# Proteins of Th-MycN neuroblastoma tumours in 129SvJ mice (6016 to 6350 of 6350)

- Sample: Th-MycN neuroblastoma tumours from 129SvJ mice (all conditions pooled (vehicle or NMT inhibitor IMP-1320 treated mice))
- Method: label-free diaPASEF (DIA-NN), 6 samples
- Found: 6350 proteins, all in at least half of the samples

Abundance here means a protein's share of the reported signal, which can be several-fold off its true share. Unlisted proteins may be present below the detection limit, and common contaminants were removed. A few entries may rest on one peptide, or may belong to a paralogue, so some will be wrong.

{"symbol": "Tmem14c", "abundance (ppm)": 3.1, "detected_in": "5/6"}
{"symbol": "Nek7", "abundance (ppm)": 3.1, "detected_in": "5/6"}
{"symbol": "Nucks1", "abundance (ppm)": 3.1, "detected_in": "5/6"}
{"symbol": "Tprg1l", "abundance (ppm)": 3.1, "detected_in": "5/6"}
{"symbol": "Cdkal1", "abundance (ppm)": 3.1, "detected_in": "5/6"}
{"symbol": "Rufy1", "abundance (ppm)": 3.1, "detected_in": "6/6"}
{"symbol": "Abhd16a", "abundance (ppm)": 3.1, "detected_in": "5/6"}
{"symbol": "Parp9", "abundance (ppm)": 3.1, "detected_in": "3/6"}
{"symbol": "Afmid", "abundance (ppm)": 3.1, "detected_in": "5/6"}
{"symbol": "Samd9l", "abundance (ppm)": 3.1, "detected_in": "3/6"}
{"symbol": "Noc3l", "abundance (ppm)": 3.1, "detected_in": "4/6"}
{"symbol": "Trmt10a", "abundance (ppm)": 3.1, "detected_in": "3/6"}
{"symbol": "Uimc1", "abundance (ppm)": 3.1, "detected_in": "4/6"}
{"symbol": "Orc5", "abundance (ppm)": 3.1, "detected_in": "5/6"}
{"symbol": "Slc37a2", "abundance (ppm)": 3, "detected_in": "5/6"}
{"symbol": "Msl2", "abundance (ppm)": 3, "detected_in": "6/6"}
{"symbol": "Atxn3", "abundance (ppm)": 3, "detected_in": "4/6"}
{"symbol": "Dlx1/Dlx6", "abundance (ppm)": 3, "detected_in": "5/6"}
{"symbol": "Zcchc10", "abundance (ppm)": 3, "detected_in": "3/6"}
{"symbol": "Gpihbp1", "abundance (ppm)": 3, "detected_in": "4/6"}
{"symbol": "Fbxl19", "abundance (ppm)": 3, "detected_in": "6/6"}
{"symbol": "Smc5", "abundance (ppm)": 3, "detected_in": "6/6"}
{"symbol": "Nbn", "abundance (ppm)": 3, "detected_in": "4/6"}
{"symbol": "Myh14", "abundance (ppm)": 3, "detected_in": "3/6"}
{"symbol": "Becn1", "abundance (ppm)": 3, "detected_in": "6/6"}
{"symbol": "Gstt3", "abundance (ppm)": 3, "detected_in": "3/6"}
{"symbol": "Wsb1", "abundance (ppm)": 3, "detected_in": "5/6"}
{"symbol": "Sema4d", "abundance (ppm)": 2.9, "detected_in": "5/6"}
{"symbol": "Blnk", "abundance (ppm)": 2.9, "detected_in": "6/6"}
{"symbol": "Galnt1", "abundance (ppm)": 2.9, "detected_in": "4/6"}
{"symbol": "Nfkbia", "abundance (ppm)": 2.9, "detected_in": "4/6"}
{"symbol": "Brsk1", "abundance (ppm)": 2.9, "detected_in": "5/6"}
{"symbol": "Tspyl1", "abundance (ppm)": 2.9, "detected_in": "6/6"}
{"symbol": "Rabgap1", "abundance (ppm)": 2.9, "detected_in": "4/6"}
{"symbol": "Reep1", "abundance (ppm)": 2.9, "detected_in": "4/6"}
{"symbol": "Sting1", "abundance (ppm)": 2.9, "detected_in": "5/6"}
{"symbol": "Tjap1", "abundance (ppm)": 2.9, "detected_in": "3/6"}
{"symbol": "Kit", "abundance (ppm)": 2.9, "detected_in": "4/6"}
{"symbol": "Rcan2", "abundance (ppm)": 2.9, "detected_in": "3/6"}
{"symbol": "Fer", "abundance (ppm)": 2.9, "detected_in": "5/6"}
{"symbol": "Cisd3", "abundance (ppm)": 2.9, "detected_in": "5/6"}
{"symbol": "Dcaf10", "abundance (ppm)": 2.9, "detected_in": "3/6"}
{"symbol": "Slc35b1", "abundance (ppm)": 2.9, "detected_in": "4/6"}
{"symbol": "C9orf72", "abundance (ppm)": 2.8, "detected_in": "4/6"}
{"symbol": "Pdk2", "abundance (ppm)": 2.8, "detected_in": "3/6"}
{"symbol": "Tfeb", "abundance (ppm)": 2.8, "detected_in": "4/6"}
{"symbol": "Prpf40b", "abundance (ppm)": 2.8, "detected_in": "6/6"}
{"symbol": "Bloc1s3", "abundance (ppm)": 2.8, "detected_in": "4/6"}
{"symbol": "Lztr1", "abundance (ppm)": 2.8, "detected_in": "5/6"}
{"symbol": "Nsl1", "abundance (ppm)": 2.8, "detected_in": "3/6"}
{"symbol": "Sacs", "abundance (ppm)": 2.8, "detected_in": "6/6"}
{"symbol": "Rnf8", "abundance (ppm)": 2.8, "detected_in": "3/6"}
{"symbol": "Cd82", "abundance (ppm)": 2.8, "detected_in": "5/6"}
{"symbol": "Cds2", "abundance (ppm)": 2.8, "detected_in": "6/6"}
{"symbol": "Leng8", "abundance (ppm)": 2.8, "detected_in": "3/6"}
{"symbol": "Gpat4", "abundance (ppm)": 2.8, "detected_in": "3/6"}
{"symbol": "Capn3", "abundance (ppm)": 2.8, "detected_in": "4/6"}
{"symbol": "Q8R3Y5", "abundance (ppm)": 2.8, "detected_in": "6/6"}
{"symbol": "Snrnp35", "abundance (ppm)": 2.8, "detected_in": "6/6"}
{"symbol": "Smim12", "abundance (ppm)": 2.8, "detected_in": "4/6"}
{"symbol": "Brd2", "abundance (ppm)": 2.8, "detected_in": "6/6"}
{"symbol": "Phkg2", "abundance (ppm)": 2.8, "detected_in": "4/6"}
{"symbol": "Fam111a", "abundance (ppm)": 2.8, "detected_in": "5/6"}
{"symbol": "Galnt16", "abundance (ppm)": 2.8, "detected_in": "3/6"}
{"symbol": "Aldoc", "abundance (ppm)": 2.7, "detected_in": "3/6"}
{"symbol": "Ints1", "abundance (ppm)": 2.7, "detected_in": "6/6"}
{"symbol": "Foxp1", "abundance (ppm)": 2.7, "detected_in": "5/6"}
{"symbol": "Mtmr1", "abundance (ppm)": 2.7, "detected_in": "5/6"}
{"symbol": "Fkbp11", "abundance (ppm)": 2.7, "detected_in": "5/6"}
{"symbol": "Fes", "abundance (ppm)": 2.7, "detected_in": "3/6"}
{"symbol": "Ifit2", "abundance (ppm)": 2.7, "detected_in": "4/6"}
{"symbol": "Pisd", "abundance (ppm)": 2.7, "detected_in": "3/6"}
{"symbol": "Taf12", "abundance (ppm)": 2.7, "detected_in": "3/6"}
{"symbol": "Rps6ka4", "abundance (ppm)": 2.7, "detected_in": "6/6"}
{"symbol": "Ints4", "abundance (ppm)": 2.7, "detected_in": "6/6"}
{"symbol": "Zfp62", "abundance (ppm)": 2.7, "detected_in": "4/6"}
{"symbol": "Fgf12", "abundance (ppm)": 2.7, "detected_in": "6/6"}
{"symbol": "Treml1", "abundance (ppm)": 2.7, "detected_in": "4/6"}
{"symbol": "Ext2", "abundance (ppm)": 2.7, "detected_in": "4/6"}
{"symbol": "Q9CYI0", "abundance (ppm)": 2.7, "detected_in": "5/6"}
{"symbol": "Baz2b", "abundance (ppm)": 2.7, "detected_in": "4/6"}
{"symbol": "Pigt", "abundance (ppm)": 2.7, "detected_in": "6/6"}
{"symbol": "Sox12/Sox4/Sox11", "abundance (ppm)": 2.6, "detected_in": "4/6"}
{"symbol": "Acsbg1", "abundance (ppm)": 2.6, "detected_in": "3/6"}
{"symbol": "Itgb3", "abundance (ppm)": 2.6, "detected_in": "6/6"}
{"symbol": "Limch1", "abundance (ppm)": 2.6, "detected_in": "3/6"}
{"symbol": "Clec6a", "abundance (ppm)": 2.6, "detected_in": "3/6"}
{"symbol": "Slc12a4", "abundance (ppm)": 2.6, "detected_in": "3/6"}
{"symbol": "Cep112", "abundance (ppm)": 2.6, "detected_in": "6/6"}
{"symbol": "Fbxo28", "abundance (ppm)": 2.6, "detected_in": "5/6"}
{"symbol": "Adprhl1", "abundance (ppm)": 2.6, "detected_in": "3/6"}
{"symbol": "Traf3", "abundance (ppm)": 2.6, "detected_in": "6/6"}
{"symbol": "Osbpl8", "abundance (ppm)": 2.6, "detected_in": "5/6"}
{"symbol": "Stard3nl", "abundance (ppm)": 2.6, "detected_in": "3/6"}
{"symbol": "Alg5", "abundance (ppm)": 2.6, "detected_in": "3/6"}
{"symbol": "Kdm6a", "abundance (ppm)": 2.6, "detected_in": "4/6"}
{"symbol": "Ifi30", "abundance (ppm)": 2.6, "detected_in": "3/6"}
{"symbol": "Ppox", "abundance (ppm)": 2.6, "detected_in": "4/6"}
{"symbol": "Med24", "abundance (ppm)": 2.6, "detected_in": "4/6"}
{"symbol": "Avil", "abundance (ppm)": 2.6, "detected_in": "4/6"}
{"symbol": "Myo1f", "abundance (ppm)": 2.6, "detected_in": "5/6"}
{"symbol": "Tnpo2", "abundance (ppm)": 2.6, "detected_in": "4/6"}
{"symbol": "Nab1", "abundance (ppm)": 2.6, "detected_in": "3/6"}
{"symbol": "Plxnd1", "abundance (ppm)": 2.6, "detected_in": "5/6"}
{"symbol": "Fbxo6", "abundance (ppm)": 2.6, "detected_in": "6/6"}
{"symbol": "Dgki", "abundance (ppm)": 2.5, "detected_in": "6/6"}
{"symbol": "Ralgapb", "abundance (ppm)": 2.5, "detected_in": "3/6"}
{"symbol": "Hnmt", "abundance (ppm)": 2.5, "detected_in": "3/6"}
{"symbol": "Mfsd10", "abundance (ppm)": 2.5, "detected_in": "4/6"}
{"symbol": "Q9CWB7", "abundance (ppm)": 2.5, "detected_in": "5/6"}
{"symbol": "Lrch1", "abundance (ppm)": 2.5, "detected_in": "3/6"}
{"symbol": "Sdc1", "abundance (ppm)": 2.5, "detected_in": "5/6"}
{"symbol": "Fastk", "abundance (ppm)": 2.5, "detected_in": "5/6"}
{"symbol": "Sidt2", "abundance (ppm)": 2.5, "detected_in": "3/6"}
{"symbol": "Mtf2", "abundance (ppm)": 2.5, "detected_in": "4/6"}
{"symbol": "Slc25a51", "abundance (ppm)": 2.5, "detected_in": "3/6"}
{"symbol": "Polg", "abundance (ppm)": 2.5, "detected_in": "4/6"}
{"symbol": "Asnsd1", "abundance (ppm)": 2.5, "detected_in": "4/6"}
{"symbol": "Znf385a", "abundance (ppm)": 2.5, "detected_in": "6/6"}
{"symbol": "Tmed3", "abundance (ppm)": 2.5, "detected_in": "5/6"}
{"symbol": "Gde1", "abundance (ppm)": 2.5, "detected_in": "3/6"}
{"symbol": "Hspa1l", "abundance (ppm)": 2.5, "detected_in": "6/6"}
{"symbol": "Tmem237", "abundance (ppm)": 2.5, "detected_in": "5/6"}
{"symbol": "Rilpl1", "abundance (ppm)": 2.5, "detected_in": "6/6"}
{"symbol": "Pipox", "abundance (ppm)": 2.5, "detected_in": "5/6"}
{"symbol": "Tmtc3", "abundance (ppm)": 2.5, "detected_in": "6/6"}
{"symbol": "Ccdc51", "abundance (ppm)": 2.5, "detected_in": "3/6"}
{"symbol": "Tbxas1", "abundance (ppm)": 2.4, "detected_in": "4/6"}
{"symbol": "Tapt1", "abundance (ppm)": 2.4, "detected_in": "3/6"}
{"symbol": "Sec11c", "abundance (ppm)": 2.4, "detected_in": "4/6"}
{"symbol": "Micall1", "abundance (ppm)": 2.4, "detected_in": "5/6"}
{"symbol": "Virma", "abundance (ppm)": 2.4, "detected_in": "4/6"}
{"symbol": "Mboat7", "abundance (ppm)": 2.4, "detected_in": "3/6"}
{"symbol": "Kdm4b", "abundance (ppm)": 2.4, "detected_in": "6/6"}
{"symbol": "Tnrc6b", "abundance (ppm)": 2.4, "detected_in": "6/6"}
{"symbol": "Pacc1", "abundance (ppm)": 2.4, "detected_in": "4/6"}
{"symbol": "Nr2c2", "abundance (ppm)": 2.4, "detected_in": "4/6"}
{"symbol": "Synj2bp", "abundance (ppm)": 2.4, "detected_in": "3/6"}
{"symbol": "Efnb1", "abundance (ppm)": 2.4, "detected_in": "4/6"}
{"symbol": "Iqcc", "abundance (ppm)": 2.4, "detected_in": "3/6"}
{"symbol": "Vps51", "abundance (ppm)": 2.4, "detected_in": "4/6"}
{"symbol": "Orc3", "abundance (ppm)": 2.4, "detected_in": "4/6"}
{"symbol": "Rassf2", "abundance (ppm)": 2.4, "detected_in": "4/6"}
{"symbol": "Elf1", "abundance (ppm)": 2.4, "detected_in": "4/6"}
{"symbol": "Pknox1", "abundance (ppm)": 2.3, "detected_in": "5/6"}
{"symbol": "Cnot6", "abundance (ppm)": 2.3, "detected_in": "3/6"}
{"symbol": "Arhgap31", "abundance (ppm)": 2.3, "detected_in": "4/6"}
{"symbol": "Gas2l3", "abundance (ppm)": 2.3, "detected_in": "5/6"}
{"symbol": "Acsl6", "abundance (ppm)": 2.3, "detected_in": "4/6"}
{"symbol": "Slit1", "abundance (ppm)": 2.3, "detected_in": "3/6"}
{"symbol": "Pafah2", "abundance (ppm)": 2.3, "detected_in": "4/6"}
{"symbol": "Nrip2", "abundance (ppm)": 2.3, "detected_in": "3/6"}
{"symbol": "Sipa1l3", "abundance (ppm)": 2.3, "detected_in": "6/6"}
{"symbol": "Gnai1", "abundance (ppm)": 2.3, "detected_in": "3/6"}
{"symbol": "Ano10", "abundance (ppm)": 2.3, "detected_in": "4/6"}
{"symbol": "Ints8", "abundance (ppm)": 2.2, "detected_in": "3/6"}
{"symbol": "Dhtkd1", "abundance (ppm)": 2.2, "detected_in": "6/6"}
{"symbol": "Rad54l", "abundance (ppm)": 2.2, "detected_in": "4/6"}
{"symbol": "Tbc1d10a", "abundance (ppm)": 2.2, "detected_in": "4/6"}
{"symbol": "Metap1d", "abundance (ppm)": 2.2, "detected_in": "4/6"}
{"symbol": "Pacs2", "abundance (ppm)": 2.2, "detected_in": "3/6"}
{"symbol": "Adgrl1", "abundance (ppm)": 2.2, "detected_in": "5/6"}
{"symbol": "Agpat4", "abundance (ppm)": 2.1, "detected_in": "3/6"}
{"symbol": "Bcor", "abundance (ppm)": 2.1, "detected_in": "5/6"}
{"symbol": "Irf3", "abundance (ppm)": 2.1, "detected_in": "4/6"}
{"symbol": "Gprasp2", "abundance (ppm)": 2.1, "detected_in": "5/6"}
{"symbol": "Cadps", "abundance (ppm)": 2.1, "detected_in": "3/6"}
{"symbol": "Ikzf1", "abundance (ppm)": 2.1, "detected_in": "3/6"}
{"symbol": "Get1", "abundance (ppm)": 2.1, "detected_in": "4/6"}
{"symbol": "Axl", "abundance (ppm)": 2.1, "detected_in": "3/6"}
{"symbol": "Polrmt", "abundance (ppm)": 2.1, "detected_in": "3/6"}
{"symbol": "Gan", "abundance (ppm)": 2.1, "detected_in": "5/6"}
{"symbol": "Cacna1s", "abundance (ppm)": 2.1, "detected_in": "4/6"}
{"symbol": "Nmnat3", "abundance (ppm)": 2, "detected_in": "5/6"}
{"symbol": "Ddx52", "abundance (ppm)": 2, "detected_in": "3/6"}
{"symbol": "Pgc", "abundance (ppm)": 2, "detected_in": "4/6"}
{"symbol": "Znf711", "abundance (ppm)": 2, "detected_in": "4/6"}
{"symbol": "Fam110a", "abundance (ppm)": 2, "detected_in": "4/6"}
{"symbol": "Ccnb1", "abundance (ppm)": 2, "detected_in": "4/6"}
{"symbol": "Itgam", "abundance (ppm)": 2, "detected_in": "4/6"}
{"symbol": "Usp24", "abundance (ppm)": 2, "detected_in": "4/6"}
{"symbol": "Cog7", "abundance (ppm)": 2, "detected_in": "3/6"}
{"symbol": "Lclat1", "abundance (ppm)": 2, "detected_in": "3/6"}
{"symbol": "Zswim8", "abundance (ppm)": 2, "detected_in": "5/6"}
{"symbol": "Atg4a", "abundance (ppm)": 2, "detected_in": "5/6"}
{"symbol": "Fhod1", "abundance (ppm)": 2, "detected_in": "3/6"}
{"symbol": "Rbm47", "abundance (ppm)": 2, "detected_in": "3/6"}
{"symbol": "Cd84", "abundance (ppm)": 2, "detected_in": "3/6"}
{"symbol": "Cdk10", "abundance (ppm)": 2, "detected_in": "4/6"}
{"symbol": "Sik3", "abundance (ppm)": 1.9, "detected_in": "4/6"}
{"symbol": "Ift20", "abundance (ppm)": 1.9, "detected_in": "5/6"}
{"symbol": "Abcc1", "abundance (ppm)": 1.9, "detected_in": "4/6"}
{"symbol": "Tex264", "abundance (ppm)": 1.9, "detected_in": "4/6"}
{"symbol": "Cuedc1", "abundance (ppm)": 1.9, "detected_in": "4/6"}
{"symbol": "Fmnl1", "abundance (ppm)": 1.9, "detected_in": "3/6"}
{"symbol": "B3galnt1", "abundance (ppm)": 1.9, "detected_in": "3/6"}
{"symbol": "Cmtm6", "abundance (ppm)": 1.9, "detected_in": "4/6"}
{"symbol": "Rnasel", "abundance (ppm)": 1.9, "detected_in": "5/6"}
{"symbol": "Mycn", "abundance (ppm)": 1.9, "detected_in": "4/6"}
{"symbol": "Ankrd44", "abundance (ppm)": 1.9, "detected_in": "3/6"}
{"symbol": "Camk1", "abundance (ppm)": 1.8, "detected_in": "3/6"}
{"symbol": "Dapk1", "abundance (ppm)": 1.8, "detected_in": "5/6"}
{"symbol": "Zfand2b", "abundance (ppm)": 1.8, "detected_in": "5/6"}
{"symbol": "Ryr1", "abundance (ppm)": 1.8, "detected_in": "3/6"}
{"symbol": "Ccnb2", "abundance (ppm)": 1.8, "detected_in": "5/6"}
{"symbol": "Dhx58", "abundance (ppm)": 1.8, "detected_in": "4/6"}
{"symbol": "Tnr", "abundance (ppm)": 1.8, "detected_in": "3/6"}
{"symbol": "Ptprm", "abundance (ppm)": 1.8, "detected_in": "3/6"}
{"symbol": "Mon1a", "abundance (ppm)": 1.8, "detected_in": "6/6"}
{"symbol": "Taf1c", "abundance (ppm)": 1.8, "detected_in": "3/6"}
{"symbol": "Shc1", "abundance (ppm)": 1.8, "detected_in": "3/6"}
{"symbol": "Utp23", "abundance (ppm)": 1.8, "detected_in": "4/6"}
{"symbol": "Fignl1", "abundance (ppm)": 1.8, "detected_in": "4/6"}
{"symbol": "Arhgap11a", "abundance (ppm)": 1.8, "detected_in": "3/6"}
{"symbol": "Cep63", "abundance (ppm)": 1.8, "detected_in": "6/6"}
{"symbol": "Mettl17", "abundance (ppm)": 1.8, "detected_in": "4/6"}
{"symbol": "Msmo1", "abundance (ppm)": 1.8, "detected_in": "3/6"}
{"symbol": "Ap4s1", "abundance (ppm)": 1.8, "detected_in": "5/6"}
{"symbol": "Asb7", "abundance (ppm)": 1.8, "detected_in": "6/6"}
{"symbol": "Spry1", "abundance (ppm)": 1.8, "detected_in": "4/6"}
{"symbol": "Zfta", "abundance (ppm)": 1.8, "detected_in": "3/6"}
{"symbol": "Rem2", "abundance (ppm)": 1.7, "detected_in": "3/6"}
{"symbol": "Cep170b", "abundance (ppm)": 1.7, "detected_in": "3/6"}
{"symbol": "Lpgat1", "abundance (ppm)": 1.7, "detected_in": "4/6"}
{"symbol": "Fig4", "abundance (ppm)": 1.7, "detected_in": "4/6"}
{"symbol": "Mtfmt", "abundance (ppm)": 1.7, "detected_in": "4/6"}
{"symbol": "Slc44a1", "abundance (ppm)": 1.7, "detected_in": "4/6"}
{"symbol": "Phip", "abundance (ppm)": 1.7, "detected_in": "6/6"}
{"symbol": "Stx18", "abundance (ppm)": 1.7, "detected_in": "3/6"}
{"symbol": "Obscn", "abundance (ppm)": 1.7, "detected_in": "3/6"}
{"symbol": "Slc36a1", "abundance (ppm)": 1.7, "detected_in": "6/6"}
{"symbol": "Pkp4", "abundance (ppm)": 1.7, "detected_in": "6/6"}
{"symbol": "Med6", "abundance (ppm)": 1.7, "detected_in": "5/6"}
{"symbol": "Atg9a", "abundance (ppm)": 1.7, "detected_in": "3/6"}
{"symbol": "Sash1", "abundance (ppm)": 1.7, "detected_in": "4/6"}
{"symbol": "Med12", "abundance (ppm)": 1.7, "detected_in": "4/6"}
{"symbol": "Wwp2", "abundance (ppm)": 1.7, "detected_in": "3/6"}
{"symbol": "Katnal1", "abundance (ppm)": 1.7, "detected_in": "3/6"}
{"symbol": "Pik3cg", "abundance (ppm)": 1.7, "detected_in": "3/6"}
{"symbol": "Mzb1", "abundance (ppm)": 1.7, "detected_in": "3/6"}
{"symbol": "Plekhf2", "abundance (ppm)": 1.6, "detected_in": "3/6"}
{"symbol": "Ing1", "abundance (ppm)": 1.6, "detected_in": "4/6"}
{"symbol": "Mcur1", "abundance (ppm)": 1.6, "detected_in": "3/6"}
{"symbol": "Ptdss1", "abundance (ppm)": 1.6, "detected_in": "3/6"}
{"symbol": "Ren2/Ren1", "abundance (ppm)": 1.6, "detected_in": "3/6"}
{"symbol": "Tm9sf1", "abundance (ppm)": 1.6, "detected_in": "3/6"}
{"symbol": "Mlh1", "abundance (ppm)": 1.6, "detected_in": "4/6"}
{"symbol": "Arhgap30", "abundance (ppm)": 1.6, "detected_in": "3/6"}
{"symbol": "Skp2", "abundance (ppm)": 1.6, "detected_in": "6/6"}
{"symbol": "Slc39a11", "abundance (ppm)": 1.6, "detected_in": "3/6"}
{"symbol": "Cd180", "abundance (ppm)": 1.5, "detected_in": "3/6"}
{"symbol": "Abitram", "abundance (ppm)": 1.5, "detected_in": "4/6"}
{"symbol": "Aar2", "abundance (ppm)": 1.5, "detected_in": "5/6"}
{"symbol": "Sdsl", "abundance (ppm)": 1.5, "detected_in": "3/6"}
{"symbol": "Ap1g2", "abundance (ppm)": 1.5, "detected_in": "6/6"}
{"symbol": "Kat14", "abundance (ppm)": 1.5, "detected_in": "4/6"}
{"symbol": "Flt1", "abundance (ppm)": 1.5, "detected_in": "3/6"}
{"symbol": "Retn", "abundance (ppm)": 1.5, "detected_in": "3/6"}
{"symbol": "Ikbip", "abundance (ppm)": 1.5, "detected_in": "4/6"}
{"symbol": "Mrps16", "abundance (ppm)": 1.5, "detected_in": "4/6"}
{"symbol": "Isoc2b", "abundance (ppm)": 1.5, "detected_in": "3/6"}
{"symbol": "Galnt17", "abundance (ppm)": 1.5, "detected_in": "4/6"}
{"symbol": "Ctla2b", "abundance (ppm)": 1.5, "detected_in": "4/6"}
{"symbol": "Rab4a", "abundance (ppm)": 1.5, "detected_in": "5/6"}
{"symbol": "Fez2", "abundance (ppm)": 1.5, "detected_in": "4/6"}
{"symbol": "Tmem120a", "abundance (ppm)": 1.4, "detected_in": "4/6"}
{"symbol": "Tifab", "abundance (ppm)": 1.4, "detected_in": "3/6"}
{"symbol": "Srebf2", "abundance (ppm)": 1.4, "detected_in": "4/6"}
{"symbol": "Haus5", "abundance (ppm)": 1.4, "detected_in": "4/6"}
{"symbol": "Nsg2", "abundance (ppm)": 1.4, "detected_in": "3/6"}
{"symbol": "H2-DMb1", "abundance (ppm)": 1.4, "detected_in": "3/6"}
{"symbol": "Hebp2", "abundance (ppm)": 1.4, "detected_in": "4/6"}
{"symbol": "Kbtbd11", "abundance (ppm)": 1.4, "detected_in": "4/6"}
{"symbol": "Vps50", "abundance (ppm)": 1.4, "detected_in": "3/6"}
{"symbol": "Epc2", "abundance (ppm)": 1.3, "detected_in": "3/6"}
{"symbol": "Rab3gap1", "abundance (ppm)": 1.3, "detected_in": "4/6"}
{"symbol": "Reep6", "abundance (ppm)": 1.3, "detected_in": "3/6"}
{"symbol": "Pphln1", "abundance (ppm)": 1.3, "detected_in": "4/6"}
{"symbol": "Ptpn3", "abundance (ppm)": 1.3, "detected_in": "3/6"}
{"symbol": "Maff", "abundance (ppm)": 1.3, "detected_in": "4/6"}
{"symbol": "Racgap1", "abundance (ppm)": 1.3, "detected_in": "4/6"}
{"symbol": "Bloc1s4", "abundance (ppm)": 1.3, "detected_in": "3/6"}
{"symbol": "Prdm10", "abundance (ppm)": 1.3, "detected_in": "3/6"}
{"symbol": "Nudt22", "abundance (ppm)": 1.3, "detected_in": "5/6"}
{"symbol": "Htra1", "abundance (ppm)": 1.3, "detected_in": "3/6"}
{"symbol": "Gngt2", "abundance (ppm)": 1.3, "detected_in": "3/6"}
{"symbol": "Selenos", "abundance (ppm)": 1.3, "detected_in": "3/6"}
{"symbol": "Asxl2", "abundance (ppm)": 1.2, "detected_in": "6/6"}
{"symbol": "Zcrb1", "abundance (ppm)": 1.2, "detected_in": "5/6"}
{"symbol": "Slit3", "abundance (ppm)": 1.2, "detected_in": "3/6"}
{"symbol": "Med14", "abundance (ppm)": 1.2, "detected_in": "3/6"}
{"symbol": "Igsf3", "abundance (ppm)": 1.2, "detected_in": "6/6"}
{"symbol": "Ly9", "abundance (ppm)": 1.2, "detected_in": "5/6"}
{"symbol": "Cog2", "abundance (ppm)": 1.2, "detected_in": "4/6"}
{"symbol": "P01664", "abundance (ppm)": 1.2, "detected_in": "3/6"}
{"symbol": "Arl15", "abundance (ppm)": 1.2, "detected_in": "3/6"}
{"symbol": "Bclaf3", "abundance (ppm)": 1.2, "detected_in": "3/6"}
{"symbol": "Iqgap2", "abundance (ppm)": 1.2, "detected_in": "3/6"}
{"symbol": "Cd300ld3", "abundance (ppm)": 1.2, "detected_in": "3/6"}
{"symbol": "Tap1", "abundance (ppm)": 1.1, "detected_in": "3/6"}
{"symbol": "Cog6", "abundance (ppm)": 1.1, "detected_in": "3/6"}
{"symbol": "Zfhx3", "abundance (ppm)": 1.1, "detected_in": "5/6"}
{"symbol": "Znf740", "abundance (ppm)": 1.1, "detected_in": "6/6"}
{"symbol": "Kctd9", "abundance (ppm)": 1.1, "detected_in": "3/6"}
{"symbol": "Hycc1", "abundance (ppm)": 1.1, "detected_in": "3/6"}
{"symbol": "Fam91a1", "abundance (ppm)": 1.1, "detected_in": "3/6"}
{"symbol": "Taf6", "abundance (ppm)": 1.1, "detected_in": "3/6"}
{"symbol": "Arhgap5", "abundance (ppm)": 1.1, "detected_in": "3/6"}
{"symbol": "Nsg1", "abundance (ppm)": 1, "detected_in": "3/6"}
{"symbol": "Fam169a", "abundance (ppm)": 1, "detected_in": "3/6"}
{"symbol": "Ubn2", "abundance (ppm)": 1, "detected_in": "6/6"}
{"symbol": "C2cd2", "abundance (ppm)": 1, "detected_in": "3/6"}
{"symbol": "Mterf2", "abundance (ppm)": 1, "detected_in": "3/6"}
{"symbol": "Dolk", "abundance (ppm)": 1, "detected_in": "3/6"}
{"symbol": "Pex16", "abundance (ppm)": 0.99, "detected_in": "3/6"}
{"symbol": "Trim35", "abundance (ppm)": 0.96, "detected_in": "3/6"}
{"symbol": "Bglap3/Bglap/Bglap2", "abundance (ppm)": 0.95, "detected_in": "3/6"}
{"symbol": "Eola1", "abundance (ppm)": 0.93, "detected_in": "4/6"}
{"symbol": "Myo9a", "abundance (ppm)": 0.92, "detected_in": "4/6"}
{"symbol": "Pcgf6", "abundance (ppm)": 0.92, "detected_in": "3/6"}
{"symbol": "Sh3pxd2a", "abundance (ppm)": 0.9, "detected_in": "3/6"}
{"symbol": "Ncapg2", "abundance (ppm)": 0.87, "detected_in": "5/6"}
{"symbol": "Frs2", "abundance (ppm)": 0.79, "detected_in": "3/6"}
{"symbol": "Edrf1", "abundance (ppm)": 0.76, "detected_in": "4/6"}
{"symbol": "Ascc2", "abundance (ppm)": 0.69, "detected_in": "5/6"}
{"symbol": "Rbm45", "abundance (ppm)": 0.67, "detected_in": "3/6"}
{"symbol": "Mfn1", "abundance (ppm)": 0.66, "detected_in": "4/6"}
{"symbol": "Dtnbp1", "abundance (ppm)": 0.66, "detected_in": "3/6"}
{"symbol": "Ptcd1", "abundance (ppm)": 0.65, "detected_in": "3/6"}
{"symbol": "Alg3", "abundance (ppm)": 0.62, "detected_in": "3/6"}
{"symbol": "Lmf2", "abundance (ppm)": 0.58, "detected_in": "3/6"}
{"symbol": "Tmem175", "abundance (ppm)": 0.48, "detected_in": "3/6"}
{"symbol": "Map4k3", "abundance (ppm)": 0.46, "detected_in": "4/6"}
{"symbol": "Ufsp1", "abundance (ppm)": 0.34, "detected_in": "3/6"}
{"symbol": "Pik3r5", "abundance (ppm)": 0.3, "detected_in": "3/6"}